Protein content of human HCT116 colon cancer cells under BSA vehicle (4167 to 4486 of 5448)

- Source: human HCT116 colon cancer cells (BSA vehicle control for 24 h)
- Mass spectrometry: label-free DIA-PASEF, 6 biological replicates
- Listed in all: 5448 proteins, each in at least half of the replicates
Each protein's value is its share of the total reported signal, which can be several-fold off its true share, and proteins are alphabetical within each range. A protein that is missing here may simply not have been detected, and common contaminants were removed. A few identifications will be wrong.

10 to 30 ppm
gene,protein_name
AAK1,AP2-associated protein kinase 1
ABHD16A,Phosphatidylserine lipase ABHD16A
ACAA2,"3-ketoacyl-CoA thiolase, mitochondrial"
ACAD8,"Isobutyryl-CoA dehydrogenase, mitochondrial"
ACSS2,"Acetyl-coenzyme A synthetase, cytoplasmic"
ACTR5,Actin-related protein 5
ACTR8,Actin-related protein 8
ACY1,Aminoacylase-1
ADAM15,Disintegrin and metalloproteinase domain-containing protein 15
ADAM17,Disintegrin and metalloproteinase domain-containing protein 17
ADGRE5,Adhesion G protein-coupled receptor E5
AEBP2,Zinc finger protein AEBP2
AFF4,AF4/FMR2 family member 4
AJUBA,LIM domain-containing protein ajuba
ANKLE2,Ankyrin repeat and LEM domain-containing protein 2
ANKS1A,Ankyrin repeat and SAM domain-containing protein 1A
AP1S2,AP-1 complex subunit sigma-2
APBB2,Amyloid beta precursor protein binding family B member 2
APOBEC3B,DNA dC->dU-editing enzyme APOBEC-3B
ARAP1,"Arf-GAP with Rho-GAP domain, ANK repeat and PH domain-containing protein 1"
ARFGEF1,Brefeldin A-inhibited guanine nucleotide-exchange protein 1
ARHGAP35,Rho GTPase-activating protein 35
ARHGEF18,Rho guanine nucleotide exchange factor 18
ARID4B,AT-rich interactive domain-containing protein 4B
ARIH2,E3 ubiquitin-protein ligase ARIH2
ARRDC1,Arrestin domain-containing protein 1
AURKA,Aurora kinase A
B3GAT3,Galactosylgalactosylxylosylprotein 3-beta-glucuronosyltransferase 3
BABAM1,BRISC and BRCA1-A complex member 1
BCL9L,B-cell CLL/lymphoma 9-like protein
BCR,Breakpoint cluster region protein
BET1,BET1 homolog
BNIP2,BCL2/adenovirus E1B 19 kDa protein-interacting protein 2
BPTF,Nucleosome-remodeling factor subunit BPTF
BRD8,Bromodomain-containing protein 8
BRK1,Protein BRICK1
C1orf52,UPF0690 protein C1orf52
C9orf78,Splicing factor C9orf78
CA13,Carbonic anhydrase 13
CAMKK2,Calcium/calmodulin-dependent protein kinase kinase 2
CARHSP1,Calcium-regulated heat-stable protein 1
CASC3,Protein CASC3
CASP2,Caspase-2
CCDC97,Coiled-coil domain-containing protein 97
CDCA7L,Cell division cycle-associated 7-like protein
CDK8/CDK19,Cyclin-dependent kinase 8
CDYL,Chromodomain Y-like protein
CEMIP2,Cell surface hyaluronidase CEMIP2
CEP131,Centrosomal protein of 131 kDa
CHD8,Chromodomain-helicase-DNA-binding protein 8
CHST14,Carbohydrate sulfotransferase 14
CKAP2,Cytoskeleton-associated protein 2
CLCC1,Chloride channel CLIC-like protein 1
CLIP2,CAP-Gly domain-containing linker protein 2
CLK3,Dual specificity protein kinase CLK3
CLMN,Calmin
CNNM3,Metal transporter CNNM3
CNOT6,CCR4-NOT transcription complex subunit 6
COG3,Conserved oligomeric Golgi complex subunit 3
COQ8A,"Atypical kinase COQ8A, mitochondrial"
CPA4,Carboxypeptidase A4
CSNK1G3,Casein kinase I isoform gamma-3
CTCF,Transcriptional repressor CTCF
CUEDC2,CUE domain-containing protein 2
CWC25,Pre-mRNA-splicing factor CWC25 homolog
CYP24A1,"1,25-dihydroxyvitamin D(3) 24-hydroxylase, mitochondrial"
CYP2S1,Cytochrome P450 2S1
DAXX,Death domain-associated protein 6
DECR2,"Peroxisomal 2,4-dienoyl-CoA reductase [(3E)-enoyl-CoA-producing]"
DFFB,DNA fragmentation factor subunit beta
DHRS1,Dehydrogenase/reductase SDR family member 1
DHRS7B,Dehydrogenase/reductase SDR family member 7B
DIAPH3,Protein diaphanous homolog 3
DPH2,2-(3-amino-3-carboxypropyl)histidine synthase subunit 2
DVL1P1/DVL1,Putative segment polarity protein dishevelled homolog DVL1P1
DYNC2I2,Cytoplasmic dynein 2 intermediate chain 2
EAPP,E2F-associated phosphoprotein
ECSIT,"Evolutionarily conserved signaling intermediate in Toll pathway, mitochondrial"
EIF4ENIF1,Eukaryotic translation initiation factor 4E transporter
ETNK1,Ethanolamine kinase 1
FAIM,Fas apoptotic inhibitory molecule 1
FAM118A,Protein FAM118A
FAM118B,Protein FAM118B
FAM169A,Soluble lamin-associated protein of 75 kDa
FAM83H,Protein FAM83H
FHL2,Four and a half LIM domains protein 2
FIS1,Mitochondrial fission 1 protein
FLYWCH2,FLYWCH family member 2
FNDC3A,Fibronectin type-III domain-containing protein 3A
FNDC3B,Fibronectin type III domain-containing protein 3B
FXN,"Frataxin, mitochondrial"
GALNS,N-acetylgalactosamine-6-sulfatase
GDPD1,Lysophospholipase D GDPD1
GEMIN6,Gem-associated protein 6
GNPNAT1,Glucosamine 6-phosphate N-acetyltransferase
GPALPP1,GPALPP motifs-containing protein 1
GPATCH8,G patch domain-containing protein 8
GPC4,Glypican-4
GPR89A/GPR89B,Golgi pH regulator A
GSPT2,Eukaryotic peptide chain release factor GTP-binding subunit ERF3B
GTF2H3,General transcription factor IIH subunit 3
GTPBP3,"5-taurinomethyluridine-[tRNA] synthase subunit GTPB3, mitochondrial"
HAUS2,HAUS augmin-like complex subunit 2
HAX1,HCLS1-associated protein X-1
HECTD3,E3 ubiquitin-protein ligase HECTD3
HID1,Protein HID1
HOOK3,Protein Hook homolog 3
HSD17B7,3-keto-steroid reductase/17-beta-hydroxysteroid dehydrogenase 7
HTRA2,"Serine protease HTRA2, mitochondrial"
IBA57,"Iron-sulfur cluster assembly factor IBA57, mitochondrial"
INCENP,Inner centromere protein
IQGAP3,Ras GTPase-activating-like protein IQGAP3
IRF2BP2,Interferon regulatory factor 2-binding protein 2
ITSN2,Intersectin-2
IVNS1ABP,Influenza virus NS1A-binding protein
KAT7,Histone acetyltransferase KAT7
KGD4,Alpha-ketoglutarate dehydrogenase component 4
KIF3A,Kinesin-like protein KIF3A
KIF3B,Kinesin-like protein KIF3B
KTI12,Protein KTI12 homolog
LAMB3,Laminin subunit beta-3
LAMTOR2,Ragulator complex protein LAMTOR2
LIMD1,LIM domain-containing protein 1
LMBR1,Limb region 1 protein homolog
LRRC1,Leucine-rich repeat-containing protein 1
LRRC41,Leucine-rich repeat-containing protein 41
LRRC8A,Volume-regulated anion channel subunit LRRC8A
LYRM7,Complex III assembly factor LYRM7
LYSMD2,LysM and putative peptidoglycan-binding domain-containing protein 2
MAD2L2,Mitotic spindle assembly checkpoint protein MAD2B
MAP1B,Microtubule-associated protein 1B
MARK3,MAP/microtubule affinity-regulating kinase 3
MCFD2,Multiple coagulation factor deficiency protein 2
MCL1,Induced myeloid leukemia cell differentiation protein Mcl-1
MED8,Mediator of RNA polymerase II transcription subunit 8
MELK,Maternal embryonic leucine zipper kinase
METTL15,12S rRNA N(4)-cytidine methyltransferase METTL15
MIA2,Melanoma inhibitory activity protein 2
MICAL1,[F-actin]-monooxygenase MICAL1
MIF4GD,MIF4G domain-containing protein
MIOS,GATOR2 complex protein MIOS
MLPH,Melanophilin
MLYCD,"Malonyl-CoA decarboxylase, mitochondrial"
MMS22L,Protein MMS22-like
MMTAG2,Multiple myeloma tumor-associated protein 2
MNAT1,CDK-activating kinase assembly factor MAT1
MOCOS,Molybdenum cofactor sulfurase
MPC2,Mitochondrial pyruvate carrier 2
MPP1,55 kDa erythrocyte membrane protein
MRE11,Double-strand break repair protein MRE11
MRPL42,Large ribosomal subunit protein mL42
MRPS12,Small ribosomal subunit protein uS12m
MSLN,Mesothelin
MTFMT,"Methionyl-tRNA formyltransferase, mitochondrial"
MTMR3,"Phosphatidylinositol-3,5-bisphosphate 3-phosphatase MTMR3"
MTRR,Methionine synthase reductase
MTX3,Metaxin-3
MYO19,Unconventional myosin-XIX
MYO5B,Unconventional myosin-Vb
NAGA,Alpha-N-acetylgalactosaminidase
NCAPD3,Condensin-2 complex subunit D3
NDUFA7,NADH dehydrogenase [ubiquinone] 1 alpha subcomplex subunit 7
NDUFB5,"NADH dehydrogenase [ubiquinone] 1 beta subcomplex subunit 5, mitochondrial"
NF2,Merlin
NHSL1,NHS-like protein 1
NMNAT1,Nicotinamide/nicotinic acid mononucleotide adenylyltransferase 1
NOTCH2,Neurogenic locus notch homolog protein 2
NPC1,NPC intracellular cholesterol transporter 1
NR2C2AP,Nuclear receptor 2C2-associated protein
NR2F2,COUP transcription factor 2
NSD3,Histone-lysine N-methyltransferase NSD3
NSRP1,Nuclear speckle splicing regulatory protein 1
NUDCD2,NudC domain-containing protein 2
NUDT12,NAD-capped RNA hydrolase NUDT12
NUFIP1,FMR1-interacting protein NUFIP1
OSGEPL1,"tRNA N6-adenosine threonylcarbamoyltransferase, mitochondrial"
OTUD4,OTU domain-containing protein 4
OTULIN,Ubiquitin thioesterase otulin
P4HTM,Transmembrane prolyl 4-hydroxylase
PAAT,ATPase PAAT
PANK3,Pantothenate kinase 3
PATZ1,"POZ-, AT hook-, and zinc finger-containing protein 1"
PDCD4,Programmed cell death protein 4
PDE6D,"Retinal rod rhodopsin-sensitive cGMP 3',5'-cyclic phosphodiesterase subunit delta"
PDPK1,3-phosphoinositide-dependent protein kinase 1
PEX16,Peroxisomal membrane protein PEX16
PEX19,Peroxisomal biogenesis factor 19
PGGT1B,Geranylgeranyl transferase type-1 subunit beta
PHF3,PHD finger protein 3
PHF8,Histone lysine demethylase PHF8
PHIP,PH-interacting protein
PHKG2,"Phosphorylase b kinase gamma catalytic chain, liver/testis isoform"
PI4K2B,Phosphatidylinositol 4-kinase type 2-beta
PISD,"Phosphatidylserine decarboxylase proenzyme, mitochondrial"
PKP4,Plakophilin-4
PLEK2,Pleckstrin-2
PLEKHA1,Pleckstrin homology domain-containing family A member 1
PLEKHG3,Pleckstrin homology domain-containing family G member 3
PNKD,Probable thioesterase PNKD
POLA2,DNA polymerase alpha subunit B
POMGNT2,"Protein O-linked-mannose beta-1,4-N-acetylglucosaminyltransferase 2"
PPP1R18,Phostensin
PRCC,Proline-rich protein PRCC
PRKAB1,5'-AMP-activated protein kinase subunit beta-1
PRKD2,Serine/threonine-protein kinase D2
PROSER2,Proline and serine-rich protein 2
PTDSS1,Phosphatidylserine synthase 1
PTER,N-acetyltaurine hydrolase
RAB20,Ras-related protein Rab-20
RAB3A,Ras-related protein Rab-3A
RAB5B,Ras-related protein Rab-5B
RABGAP1L,Rab GTPase-activating protein 1-like
RALBP1,RalA-binding protein 1
RASA1,Ras GTPase-activating protein 1
RAVER2,Ribonucleoprotein PTB-binding 2
RBM33,RNA-binding protein 33
RBM47,RNA-binding protein 47
RBM6,RNA-binding protein 6
RCOR3,REST corepressor 3
RETREG3,Reticulophagy regulator 3
RFX1,MHC class II regulatory factor RFX1
RHBDD2,Rhomboid domain-containing protein 2
RHOF,Rho-related GTP-binding protein RhoF
RHPN2,Rhophilin-2
RIPOR1,Rho family-interacting cell polarization regulator 1
RNF213,E3 ubiquitin-protein ligase RNF213
RPAP2,Putative RNA polymerase II subunit B1 CTD phosphatase RPAP2
RPUSD3,Mitochondrial mRNA pseudouridine synthase RPUSD3
RRP36,Ribosomal RNA processing protein 36 homolog
RSF1,Remodeling and spacing factor 1
SCAF1,"Splicing factor, arginine/serine-rich 19"
SCAF4,SR-related and CTD-associated factor 4
SCLY,Selenocysteine lyase
SETD1A,Histone-lysine N-methyltransferase SETD1A
SGF29,SAGA-associated factor 29
SGTB,Small glutamine-rich tetratricopeptide repeat-containing protein beta
SIL1,Nucleotide exchange factor SIL1
SIRT5,"NAD-dependent protein deacylase sirtuin-5, mitochondrial"
SLAIN2,SLAIN motif-containing protein 2
SLC17A5,Sialin
SLC25A15,Mitochondrial ornithine transporter 1
SLC30A1,Proton-coupled zinc antiporter SLC30A1
SLC30A9,"Proton-coupled zinc antiporter SLC30A9, mitochondrial"
SLC39A10,Zinc transporter ZIP10
SLC39A11,Zinc transporter ZIP11
SLC9A6,Sodium/hydrogen exchanger 6
SMAD5,Mothers against decapentaplegic homolog 5
SMARCD1,SWI/SNF-related matrix-associated actin-dependent regulator of chromatin subfamily D member 1
SMC6,Structural maintenance of chromosomes protein 6
SMG1,Serine/threonine-protein kinase SMG1
SMPDL3B,Acid sphingomyelinase-like phosphodiesterase 3b
SNAP23,Synaptosomal-associated protein 23
SORBS3,Vinexin
SOX9,Transcription factor SOX-9
SPAST,Spastin
SPRY4,Protein sprouty homolog 4
SRGAP1,SLIT-ROBO Rho GTPase-activating protein 1
STEAP3,Metalloreductase STEAP3
STING1,Stimulator of interferon genes protein
STK38L,Serine/threonine-protein kinase 38-like
STX17,Syntaxin-17
STX3,Syntaxin-3
STX4,Syntaxin-4
SUDS3,Sin3 histone deacetylase corepressor complex component SDS3
SUOX,"Sulfite oxidase, mitochondrial"
TAF4,Transcription initiation factor TFIID subunit 4
TAF6,Transcription initiation factor TFIID subunit 6
TAF6L,TAF6-like RNA polymerase II p300/CBP-associated factor-associated factor 65 kDa subunit 6L
TAMM41,"Phosphatidate cytidylyltransferase, mitochondrial"
TAOK3,Serine/threonine-protein kinase TAO3
TAP2,Antigen peptide transporter 2
TAX1BP1,Tax1-binding protein 1
TBC1D10B,TBC1 domain family member 10B
TDP1,Tyrosyl-DNA phosphodiesterase 1
TEFM,"Transcription elongation factor, mitochondrial"
TGFB1,Transforming growth factor beta-1 proprotein
THAP11,THAP domain-containing protein 11
THBS1,Thrombospondin-1
TMEM126A,Transmembrane protein 126A
TMEM126B,"Complex I assembly factor TMEM126B, mitochondrial"
TMEM147,BOS complex subunit TMEM147
TMEM192,Transmembrane protein 192
TMEM259,Membralin
TMEM263,Transmembrane protein 263
TMUB1,Transmembrane and ubiquitin-like domain-containing protein 1
TMX4,Thioredoxin-related transmembrane protein 4
TNFRSF10B,Tumor necrosis factor receptor superfamily member 10B
TOR1B,Torsin-1B
TRAF2,TNF receptor-associated factor 2
TRAPPC12,Trafficking protein particle complex subunit 12
TRIM27,Zinc finger protein RFP
TRIM32,E3 ubiquitin-protein ligase TRIM32
TRIM4,E3 ubiquitin-protein ligase TRIM4
TRIP4,Activating signal cointegrator 1
TSC2,Tuberin
TTC38,Tetratricopeptide repeat protein 38
TTC9C,Tetratricopeptide repeat protein 9C
TUT1,Speckle targeted PIP5K1A-regulated poly(A) polymerase
UACA,Uveal autoantigen with coiled-coil domains and ankyrin repeats
UBAC1,Ubiquitin-associated domain-containing protein 1
UBL7,Ubiquitin-like protein 7
UBXN6,UBX domain-containing protein 6
ULBP3,UL16-binding protein 3
UNC119,Protein unc-119 homolog A
UQCC2,Ubiquinol-cytochrome c reductase complex assembly factor 2
USP16,Ubiquitin carboxyl-terminal hydrolase 16
USP22,Ubiquitin carboxyl-terminal hydrolase 22
VCAN,Versican core protein
VPS18,Vacuolar protein sorting-associated protein 18 homolog
VPS50,Syndetin
YEATS2,YEATS domain-containing protein 2
YIF1B,Protein YIF1B
ZC3HAV1L,Zinc finger CCCH-type antiviral protein 1-like
ZDHHC6,Palmitoyltransferase ZDHHC6
ZGPAT,Zinc finger CCCH-type with G patch domain-containing protein
ZNF24,Zinc finger protein 24
ZNF280C,Zinc finger protein 280C
ZNF48,Zinc finger protein 48
ZNF579,Zinc finger protein 579
ZNF768,Zinc finger protein 768